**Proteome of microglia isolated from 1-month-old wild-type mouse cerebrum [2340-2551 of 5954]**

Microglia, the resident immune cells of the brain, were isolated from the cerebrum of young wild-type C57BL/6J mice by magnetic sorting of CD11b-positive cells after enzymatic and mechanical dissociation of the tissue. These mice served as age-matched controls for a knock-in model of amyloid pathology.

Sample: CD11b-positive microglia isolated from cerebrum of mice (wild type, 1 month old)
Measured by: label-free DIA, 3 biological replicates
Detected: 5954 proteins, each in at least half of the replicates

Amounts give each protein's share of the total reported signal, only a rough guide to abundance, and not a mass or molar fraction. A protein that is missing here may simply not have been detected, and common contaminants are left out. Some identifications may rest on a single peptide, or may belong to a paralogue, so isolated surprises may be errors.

rank	gene	description	share (ppm)
2340	Ampd3	AMP deaminase 3	48
2341	Uqcr11	Cytochrome b-c1 complex subunit 10	48
2342	Cmtm3	CKLF-like MARVEL transmembrane domain-containing protein 3	48
2343	Cdk5rap3	CDK5 regulatory subunit-associated protein 3	48
2344	Wdr82	WD repeat-containing protein 82	48
2345	Q6PIU9	Uncharacterized protein FLJ45252 homolog	47
2346	Nlrx1	NLR family member X1	47
2347	Lamtor4	Ragulator complex protein LAMTOR4	47
2348	Slc8a2	Sodium/calcium exchanger 2	47
2349	Zfyve19	Abscission/NoCut checkpoint regulator	47
2350	Plin3	Perilipin-3	47
2351	Srrm2	Serine/arginine repetitive matrix protein 2	47
2352	Spag9	C-Jun-amino-terminal kinase-interacting protein 4	47
2353	Myo9b	Unconventional myosin-IXb	47
2354	Cnn2	Calponin-2	47
2355	Nat2	Arylamine N-acetyltransferase 2	47
2356	Kif27	Kinesin-like protein KIF27	47
2357	Gabpa	GA-binding protein alpha chain	47
2358	Rac3	Ras-related C3 botulinum toxin substrate 3	47
2359	Lrrc25	Leucine-rich repeat-containing protein 25	47
2360	Capn1	Calpain-1 catalytic subunit	47
2361	Prdx4	Peroxiredoxin-4	47
2362	Fkbp8	Peptidyl-prolyl cis-trans isomerase FKBP8	47
2363	Nup88	Nuclear pore complex protein Nup88	47
2364	Slc17a7	Vesicular glutamate transporter 1	47
2365	Golm1	Golgi membrane protein 1	47
2366	Optn	Optineurin	47
2367	Appl1	DCC-interacting protein 13-alpha	47
2368	Wdr45b	WD repeat domain phosphoinositide-interacting protein 3	47
2369	Tmem11	Transmembrane protein 11, mitochondrial	47
2370	Rab2b	Ras-related protein Rab-2B	47
2371	Tagln	Transgelin	47
2372	Pik3cb	Phosphatidylinositol 4,5-bisphosphate 3-kinase catalytic subunit beta isoform	47
2373	Sar1b	Small COPII coat GTPase SAR1B	47
2374	Tmem65	Transmembrane protein 65	47
2375	Prkab1	5'-AMP-activated protein kinase subunit beta-1	47
2376	Fkbp5	Peptidyl-prolyl cis-trans isomerase FKBP5	47
2377	Abcb7	Iron-sulfur clusters transporter ABCB7, mitochondrial	47
2378	Map2k6	Dual specificity mitogen-activated protein kinase kinase 6	47
2379	Dctn4	Dynactin subunit 4	47
2380	Trappc2l	Trafficking protein particle complex subunit 2-like protein	47
2381	Synj2bp	Synaptojanin-2-binding protein	47
2382	S100a11	Protein S100-A11	46
2383	Ubtf	Nucleolar transcription factor 1	46
2384	Lpcat1	Lysophosphatidylcholine acyltransferase 1	46
2385	Sh3bgrl	Adapter Sh3bgrl	46
2386	Bcl2l13	Bcl-2-like protein 13	46
2387	Slc9a9	Sodium/hydrogen exchanger 9	46
2388	Emc2	ER membrane protein complex subunit 2	46
2389	Tnpo2	Transportin-2	46
2390	Ppih	Peptidyl-prolyl cis-trans isomerase H	46
2391	Vps4a	Vacuolar protein sorting-associated protein 4A	46
2392	Aup1	Lipid droplet-regulating VLDL assembly factor AUP1	46
2393	Naa10	N-alpha-acetyltransferase 10	46
2394	Hsbp1	Heat shock factor-binding protein 1	46
2395	Mink1	Misshapen-like kinase 1	46
2396	Uqcrh	Cytochrome b-c1 complex subunit 6, mitochondrial	46
2397	Asap1	Arf-GAP with SH3 domain, ANK repeat and PH domain-containing protein 1	46
2398	Nup58	Nucleoporin p58/p45	46
2399	Micos13	MICOS complex subunit MIC13	46
2400	Smarcb1	SWI/SNF-related matrix-associated actin-dependent regulator of chromatin subfamily B member 1	46
2401	Rps6kb2	Ribosomal protein S6 kinase beta-2	46
2402	Cplx2	Complexin-2	46
2403	Iqgap1	Ras GTPase-activating-like protein IQGAP1	46
2404	Tmem63a	Mechanosensitive cation channel TMEM63A	46
2405	Cbln1	Cerebellin-1	46
2406	Sec23ip	SEC23-interacting protein	46
2407	Ndufa12	NADH dehydrogenase [ubiquinone] 1 alpha subcomplex subunit 12	46
2408	Snx4	Sorting nexin-4	45
2409	Lpp	Lipoma-preferred partner homolog	45
2410	Ddx21	Nucleolar RNA helicase 2	45
2411	Rpe	Ribulose-phosphate 3-epimerase	45
2412	Chchd2	Coiled-coil-helix-coiled-coil-helix domain-containing protein 2	45
2413	Sumf1	Formylglycine-generating enzyme	45
2414	Emc3	ER membrane protein complex subunit 3	45
2415	Sbf1	Myotubularin-related protein 5	45
2416	Efl1	Elongation factor-like GTPase 1	45
2417	Armc10	Armadillo repeat-containing protein 10	45
2418	Crot	Peroxisomal carnitine O-octanoyltransferase	45
2419	Pef1	Peflin	45
2420	Smarce1	SWI/SNF-related matrix-associated actin-dependent regulator of chromatin subfamily E member 1	45
2421	Prmt5	Protein arginine N-methyltransferase 5	45
2422	Ptrh2	Peptidyl-tRNA hydrolase 2, mitochondrial	45
2423	Stxbp5	Syntaxin-binding protein 5	45
2424	Huwe1	E3 ubiquitin-protein ligase HUWE1	45
2425	Grwd1	Glutamate-rich WD repeat-containing protein 1	45
2426	Nfkb2	Nuclear factor NF-kappa-B p100 subunit	45
2427	Slc12a6	Solute carrier family 12 member 6	45
2428	Smarca4	SWI/SNF-related matrix-associated actin-dependent regulator of chromatin subfamily A member 4	45
2429	Snx29	Sorting nexin-29	45
2430	Csnk1a1	Casein kinase I isoform alpha	45
2431	Mthfr	Methylenetetrahydrofolate reductase (NADPH)	45
2432	Oplah	5-oxoprolinase	45
2433	Vps53	Vacuolar protein sorting-associated protein 53 homolog	45
2434	Preb	Guanine nucleotide-exchange factor SEC12	45
2435	Pde4dip	Myomegalin	45
2436	Accs	1-aminocyclopropane-1-carboxylate synthase-like protein 1	45
2437	Dlgap4	Disks large-associated protein 4	45
2438	Plekha2	Pleckstrin homology domain-containing family A member 2	45
2439	Memo1	Protein MEMO1	45
2440	Igsf10	Immunoglobulin superfamily member 10	45
2441	Alg12	Dol-P-Man:Man(7)GlcNAc(2)-PP-Dol alpha-1,6-mannosyltransferase	44
2442	Map2k4	Dual specificity mitogen-activated protein kinase kinase 4	44
2443	Aqr	RNA helicase aquarius	44
2444	Gdap1	Ganglioside-induced differentiation-associated protein 1	44
2445	Nup214	Nuclear pore complex protein Nup214	44
2446	Pmpcb	Mitochondrial-processing peptidase subunit beta	44
2447	Plekho2	Pleckstrin homology domain-containing family O member 2	44
2448	Aldh18a1	Delta-1-pyrroline-5-carboxylate synthase	44
2449	Stam	Signal transducing adapter molecule 1	44
2450	Pdcd4	Programmed cell death protein 4	44
2451	Stard3	StAR-related lipid transfer protein 3	44
2452	Coa3	Cytochrome c oxidase assembly factor 3 homolog, mitochondrial	44
2453	Mecp2	Methyl-CpG-binding protein 2	44
2454	Tatdn1	Deoxyribonuclease TATDN1	44
2455	Ppp3cb	Serine/threonine-protein phosphatase 2B catalytic subunit beta isoform	44
2456	Fam3c	Protein FAM3C	44
2457	Asrgl1	Isoaspartyl peptidase/L-asparaginase	44
2458	Myadm	Myeloid-associated differentiation marker	44
2459	Urod	Uroporphyrinogen decarboxylase	44
2460	Tfam	Transcription factor A, mitochondrial	44
2461	Mmut	Methylmalonyl-CoA mutase, mitochondrial	44
2462	Snta1	Alpha-1-syntrophin	44
2463	Actr10	Actin-related protein 10	44
2464	Fuca1	Tissue alpha-L-fucosidase	44
2465	Ptpn23	Tyrosine-protein phosphatase non-receptor type 23	44
2466	Ndufs6	NADH dehydrogenase [ubiquinone] iron-sulfur protein 6, mitochondrial	44
2467	Thoc2	THO complex subunit 2	44
2468	Echdc1	Ethylmalonyl-CoA decarboxylase	44
2469	Vamp2	Vesicle-associated membrane protein 2	44
2470	Nup155	Nuclear pore complex protein Nup155	44
2471	Alad	Delta-aminolevulinic acid dehydratase	44
2472	Rab3d	Ras-related protein Rab-3D	44
2473	Acbd3	Golgi resident protein GCP60	44
2474	Stab1	Stabilin-1	44
2475	Nfs1	Cysteine desulfurase	44
2476	Eri3	ERI1 exoribonuclease 3	44
2477	Rps6ka4	Ribosomal protein S6 kinase alpha-4	44
2478	Nup160	Nuclear pore complex protein Nup160	43
2479	Thtpa	Thiamine-triphosphatase	43
2480	Cavin2	Caveolae-associated protein 2	43
2481	Fam162a	Protein FAM162A	43
2482	Bola1	BolA-like protein 1	43
2483	Pitpnc1	Cytoplasmic phosphatidylinositol transfer protein 1	43
2484	Wdr5	WD repeat-containing protein 5	43
2485	Csrp1	Cysteine and glycine-rich protein 1	43
2486	Emc10	ER membrane protein complex subunit 10	43
2487	Niban1	Protein Niban 1	43
2488	Itgb3	Integrin beta-3	43
2489	Anapc4	Anaphase-promoting complex subunit 4	43
2490	Ccdc88b	Coiled-coil domain-containing protein 88B	43
2491	Pcnt	Pericentrin	43
2492	Snrnp40	U5 small nuclear ribonucleoprotein 40 kDa protein	43
2493	Vps41	Vacuolar protein sorting-associated protein 41 homolog	43
2494	Osgep	tRNA N6-adenosine threonylcarbamoyltransferase	43
2495	Nup210	Nuclear pore membrane glycoprotein 210	43
2496	Nup54	Nuclear pore complex protein Nup54	43
2497	Ikbkb	Inhibitor of nuclear factor kappa-B kinase subunit beta	43
2498	Supt5h	Transcription elongation factor SPT5	43
2499	Sts	Steryl-sulfatase	43
2500	Tmed4	Transmembrane emp24 domain-containing protein 4	43
2501	Ceacam1	Cell adhesion molecule CEACAM1	43
2502	Ano6	Anoctamin-6	43
2503	Cc2d1b	Coiled-coil and C2 domain-containing protein 1B	43
2504	Pigs	GPI-anchor transamidase component PIGS	43
2505	Wdr77	Methylosome protein WDR77	43
2506	Cul1	Cullin-1	43
2507	Mapkapk3	MAP kinase-activated protein kinase 3	42
2508	Ttc23l	Tetratricopeptide repeat protein 23-like	42
2509	Crip2	Cysteine-rich protein 2	42
2510	Abi2	Abl interactor 2	42
2511	Rffl	E3 ubiquitin-protein ligase rififylin	42
2512	Ctbp1	C-terminal-binding protein 1	42
2513	Mgst3	Glutathione S-transferase 3, mitochondrial	42
2514	Lamtor2	Ragulator complex protein LAMTOR2	42
2515	Rufy3	Protein RUFY3	42
2516	Rps27l	Small ribosomal subunit protein eS27-like	42
2517	Wdr91	WD repeat-containing protein 91	42
2518	Rcc1	Regulator of chromosome condensation	42
2519	Ptpro	Receptor-type tyrosine-protein phosphatase O	42
2520	Naaa	N-acylethanolamine-hydrolyzing acid amidase	42
2521	Stim1	Stromal interaction molecule 1	42
2522	Itch	E3 ubiquitin-protein ligase Itchy	42
2523	Otulin	Ubiquitin thioesterase otulin	42
2524	FAM120A	Constitutive coactivator of PPAR-gamma-like protein 1	42
2525	Spock2	Testican-2	42
2526	Gsk3a	Glycogen synthase kinase-3 alpha	42
2527	Zbtb8os	Protein archease	42
2528	Nasp	Nuclear autoantigenic sperm protein	42
2529	Rdh12	Retinol dehydrogenase 12	42
2530	Ei24	Etoposide-induced protein 2.4	42
2531	Adi1	Acireductone dioxygenase	42
2532	Larp1	La-related protein 1	42
2533	Tst	Thiosulfate sulfurtransferase	42
2534	Ccdc88c	Protein Daple	42
2535	Mccc1	Methylcrotonoyl-CoA carboxylase subunit alpha, mitochondrial	42
2536	Pip5k1c	Phosphatidylinositol 4-phosphate 5-kinase type-1 gamma	42
2537	Rab12	Ras-related protein Rab-12	42
2538	Hdgfl2	Hepatoma-derived growth factor-related protein 2	42
2539	Rab11fip1	Rab11 family-interacting protein 1	42
2540	Ube2e3	Ubiquitin-conjugating enzyme E2 E3	41
2541	Nqo2	Ribosyldihydronicotinamide dehydrogenase [quinone]	41
2542	Trappc11	Trafficking protein particle complex subunit 11	41
2543	Plac8	Placenta-specific gene 8 protein	41
2544	Tsfm	Elongation factor Ts, mitochondrial	41
2545	Kcnip3	Calsenilin	41
2546	Smu1	WD40 repeat-containing protein SMU1	41
2547	Ripk1	Receptor-interacting serine/threonine-protein kinase 1	41
2548	Eipr1	EARP and GARP complex-interacting protein 1	41
2549	Cul4b	Cullin-4B	41
2550	Hspbp1	Hsp70-binding protein 1	41
2551	Timm17b	Mitochondrial import inner membrane translocase subunit Tim17-B	41